## Cox6a1 (Cytochrome c oxidase subunit 6A1, mitochondrial), Mus musculus (entries 1 to 164 of 329)

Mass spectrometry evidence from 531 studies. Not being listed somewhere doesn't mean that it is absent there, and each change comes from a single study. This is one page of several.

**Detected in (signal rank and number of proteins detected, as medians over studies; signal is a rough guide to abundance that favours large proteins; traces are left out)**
  liver-recruited macrophages — no. 110 of 4600 (1 study)
  brain endothelial cells — no. 170 of 4900 (4 studies, 41 to 1400)
  glomerulus — no. 210 of 7400 (2 studies, 82 to 330)
  Purkinje cells — no. 130 of 2600 (1 study)
  hippocampal CA pyramidal cell layer — no. 150 of 3800 (1 study)
  adipose tissue — no. 210 of 6500 (1 study)
  cecum — no. 170 of 4200 (1 study)
  dentate gyrus — no. 180 of 4700 (1 study)
  small cell lung cancer cells — no. 200 of 5700 (1 study)
  small intestine — no. 250 of 6900 (1 study)
  oocytes and preimplantation embryos — no. 160 of 2600 (1 study)
  stomach — no. 310 of 7700 (1 study)
  colon absorptive progenitor cells — no. 160 of 1600 (1 study)
  brown adipose tissue — no. 250 of 3800 (10 studies, middle half 140 to 820)
  hypothalamus — no. 290 of 5000 (6 studies, 180 to 410)
  intestinal crypts — no. 270 of 4100 (1 study)
  corpus callosum — no. 300 of 5100 (2 studies, 110 to 490)
  somatosensory cortex — no. 67 of 250 (1 study)
  colon (Mus musculus with Citrobacter rodentium) — no. 300 of 4700 (1 study)
  dentate gyrus granule cell layer — no. 290 of 3700 (1 study)
  primary hepatocytes — no. 330 of 4900 (2 studies, 170 to 500)
  sperm — no. 310 of 4200 (3 studies, 180 to 440)
  cortico-hippocampal neurons — no. 300 of 3800 (1 study)
  epididymal white adipose tissue — no. 380 of 6200 (3 studies, 72 to 580)
  colon secretory progenitor cells — no. 160 of 1100 (1 study)
  colon enterocytes — no. 190 of 1500 (1 study)
  Hepa 1-6 cells — no. 390 of 6100 (2 studies, 120 to 660)
  calvarial osteoblasts — no. 350 of 4800 (1 study)
  Y1 cells — no. 300 of 3400 (1 study)
  mixed forebrain culture — no. 300 of 3300 (1 study)
  colon epithelium (Mus musculus with Citrobacter rodentium) — no. 420 of 6300 (1 study)
  intestinal epithelial cells — no. 460 of 7300 (1 study)
  intestinal juice — no. 100 of 360 (1 study)
  embryonic cerebral cortex — no. 440 of 6200 (2 studies, 170 to 720)
  middle cerebral artery — no. 190 of 1100 (1 study)
  kidney — no. 370 of 4200 (20 studies, middle half 180 to 1100)
  motor cortex — no. 270 of 2100 (1 study)
  CD4+ T cells — no. 460 of 5900 (4 studies, 170 to 4800)
  Hoxb8-derived macrophages — no. 400 of 4300 (1 study)
  C2C12 myotubes — no. 470 of 5300 (2 studies, 300 to 630)
  kidney cortex — no. 260 of 1700 (1 study)
  striatum — no. 440 of 4500 (9 studies, middle half 200 to 4100)
  immortalized bone marrow-derived macrophages — no. 440 of 4300 (4 studies, 130 to 1800)
  forepaw — no. 390 of 3500 (1 study)
  cerebellum — no. 390 of 3300 (10 studies, middle half 280 to 600)
  AML cells — no. 520 of 5600 (1 study)
  cerebral microvessels — no. 330 of 2300 (1 study)
  pancreas — no. 580 of 7000 (3 studies, 110 to 1200)
  colon crypt stem cells — no. 280 of 1600 (1 study)
  kidney (Mus musculus with Mouse kidney parvovirus) — no. 330 of 2100 (1 study)
  kidney tubules — no. 590 of 6600 (1 study)
  retina — no. 510 of 4400 (9 studies, middle half 450 to 3400)
  right ventricle — no. 550 of 4900 (3 studies, 350 to 850)
  primary myoblasts — no. 570 of 5000 (2 studies, 540 to 600)
  cortex — no. 470 of 3400 (4 studies, 350 to 820)
  LSK hematopoietic stem and progenitor cells — no. 320 of 1500 (1 study)
  hippocampus — no. 560 of 4000 (40 studies, middle half 260 to 1100)
  ovary — no. 730 of 6900 (2 studies, 640 to 810)
  pancreatic ductal adenocarcinoma xenograft (Homo sapiens with Mus musculus) — no. 460 of 2800 (1 study)
  intestinal dendritic cells — no. 220 of 580 (1 study)
  colon tuft cells — no. 260 of 830 (1 study)
  aorta — no. 470 of 2500 (4 studies, 74 to 2200)
  left ventricle — no. 650 of 4800 (5 studies, 360 to 1500)
  hippocampal graft (Homo sapiens with Mus musculus) — no. 810 of 7600 (1 study)
  gonadal white adipocytes — no. 840 of 7600 (1 study)
  colon epithelial cells — no. 740 of 5800 (4 studies, 150 to 1200)
  heart infarct border zone — no. 530 of 2900 (1 study)
  osteoclasts — no. 630 of 3400 (1 study)
  proximal colon — no. 840 of 5900 (1 study)
  liver — no. 770 of 5000 (68 studies, middle half 360 to 1600)
  late 2-cell embryo — no. 800 of 5200 (2 studies, 770 to 840)
  spinal cord — no. 630 of 3300 (5 studies, 200 to 2400)
  embryonic heart ventricle — no. 250 of 500 (1 study)
  cerebral cortex — no. 770 of 4500 (9 studies, middle half 220 to 2000)
  heart — no. 700 of 3700 (23 studies, middle half 540 to 1500)
  Ba/F3 cells — no. 850 of 5300 (2 studies, 370 to 1300)
  bone marrow — no. 900 of 5800 (2 studies, 270 to 1500)
  distal colon — no. 920 of 6000 (1 study)
  right atrium — no. 900 of 5500 (1 study)
  hepatocytes — no. 900 of 5300 (4 studies, 210 to 3200)
  colon — no. 720 of 3300 (10 studies, middle half 550 to 1500)
  late 1-cell embryo — no. 910 of 5200 (2 studies, 860 to 960)
  brain — no. 830 of 4300 (33 studies, middle half 290 to 1400)
  gastric epithelial cells — no. 840 of 4400 (1 study)
  forebrain — no. 540 of 1800 (1 study)
  intestinal organoids — no. 860 of 4600 (3 studies, 740 to 4200)
  splenic CD4+ T cells — no. 520 of 1700 (1 study)
  ileum — no. 800 of 3800 (2 studies, 300 to 1300)
  pancreatic beta cells — no. 680 of 2700 (2 studies, 560 to 800)
  MII oocytes — no. 810 of 3800 (4 studies, 190 to 1300)
  subcutaneous white adipose tissue — no. 1200 of 6900 (2 studies, 450 to 2000)
  hippocampal neurons — no. 1300 of 8000 (1 study)
  hematopoietic progenitor cells — no. 1200 of 6600 (1 study)
  BV-2 cells — no. 1200 of 6100 (4 studies, 640 to 1500)
  pericytes — no. 1100 of 5000 (1 study)
  thymus — no. 1200 of 5700 (2 studies, 480 to 1900)
  blood progenitor cells — no. 1500 of 8300 (1 study)
  pancreatic epithelial cells — no. 1200 of 5400 (1 study)
  neuroblastoma tumor — no. 1500 of 8200 (2 studies, 1100 to 1900)
  LM3 cells — no. 1300 of 5800 (1 study)
  back skin — no. 1000 of 3600 (1 study)
  cardiomyocytes — no. 1000 of 3400 (4 studies, 200 to 1600)
  spleen — no. 1600 of 8100 (7 studies, 220 to 2400)
  fibroblasts — no. 1200 of 4800 (1 study)
  mIMCD-3 cells — no. 1300 of 5100 (2 studies, 720 to 1800)
  small mesenteric artery — no. 590 of 1100 (1 study)
  glomeruli — no. 1800 of 9700 (1 study)
  testis — no. 1400 of 5900 (7 studies, 600 to 3400)
  heart left ventricle — no. 920 of 2500 (4 studies, 530 to 1300)
  cortical cultures (Mus musculus with Human alphaherpesvirus 1) — no. 1200 of 4100 (1 study)
  monocytic MDSCs — no. 820 of 1900 (1 study)
  cortical neurons — no. 1500 of 6500 (4 studies, 860 to 4400)
  8-cell embryo — no. 1200 of 3900 (2 studies, 1000 to 1400)
  medial forebrain bundle — no. 740 of 1500 (1 study)
  pancreatic cancer cells — no. 1600 of 7100 (1 study)
  bone marrow monocytes — no. 1300 of 4100 (1 study)
  kidney medullary cells — no. 1300 of 4200 (1 study)
  4-cell embryo — no. 1200 of 3600 (2 studies, 960 to 1400)
  ventral mesencephalon — no. 770 of 1500 (1 study)
  neural progenitor cells — no. 1600 of 6300 (1 study)
  left atrium — no. 1500 of 5500 (1 study)
  cardiac endothelial cells — no. 970 of 2100 (1 study)
  GT1-7 cells — no. 1300 of 3700 (1 study)
  pancreatic islets — no. 1800 of 7200 (4 studies, 1400 to 2500)
  skeletal muscle — no. 1400 of 4200 (4 studies, 500 to 3200)
  neural stem cells — no. 1400 of 4000 (3 studies, 660 to 3800)
  nucleus accumbens — no. 840 of 1500 (1 study)
  prefrontal cortex — no. 1700 of 6200 (3 studies, 1700 to 2000)
  TtT/GF cells — no. 990 of 2000 (1 study)
  cortical cultures — no. 1500 of 4200 (1 study)
  lung — no. 1700 of 5700 (15 studies, middle half 1300 to 2100)
  olfactory bulb — no. 1600 of 5200 (2 studies, 100 to 3200)
  Paneth cells (Mus musculus with Salmonella enterica) — no. 1600 of 4600 (1 study)
  hippocampal slice culture — no. 980 of 1800 (1 study)
  blastocyst — no. 1700 of 5100 (2 studies, 1200 to 2100)
  lymph node fibroblastic reticular cells — no. 1200 of 2800 (1 study)
  submandibular gland — no. 1500 of 3900 (1 study)
  bone marrow-derived macrophages — no. 1900 of 6100 (9 studies, middle half 1200 to 2600)
  Hoxb8 progenitor cells — no. 1600 of 4800 (1 study)
  soleus muscle — no. 1400 of 3500 (4 studies, 1100 to 2400)
  gastrocnemius muscle — no. 1500 of 4100 (3 studies, 1400 to 2200)
  embryonic fibroblasts — no. 1900 of 5900 (12 studies, middle half 1000 to 3700)
  hepatoma cells — no. 2300 of 8600 (1 study)
  spermatogonia — no. 2100 of 7300 (1 study)
  2-cell embryo — no. 1200 of 2200 (1 study)
  forearm bone — no. 2000 of 6400 (1 study)
  quadriceps muscle — no. 1500 of 3100 (3 studies, 990 to 2000)
  retinal progenitor cells — no. 1800 of 4700 (1 study)
  full-grown oocytes — no. 1200 of 2200 (1 study)
  1-cell embryo — no. 1300 of 2500 (1 study)
  embryonic stem cells — no. 1900 of 4800 (13 studies, middle half 1100 to 2700)
  round spermatids — no. 2100 of 6100 (2 studies, 170 to 4000)
  pelvis — no. 2100 of 6100 (1 study)
  brainstem — no. 1600 of 3300 (1 study)
  skeletal muscle fibers — no. 1200 of 1800 (1 study)
  frontal cortex — no. 1700 of 4000 (2 studies, 320 to 3100)
  NCU10K cells — no. 1600 of 3600 (1 study)
  muscle — no. 1600 of 3500 (1 study)
  CD8+ T cells — no. 2300 of 6700 (8 studies, middle half 1500 to 3100)
  bone marrow pro/pre-B cells — no. 1800 of 4200 (1 study)
  spinal cord macrophages — no. 2500 of 8400 (1 study)
  immortalized macrophages — no. 1600 of 3400 (2 studies, 430 to 2900)
  femur — no. 2300 of 6200 (1 study)
  reticulocytes — no. 1300 of 1900 (1 study)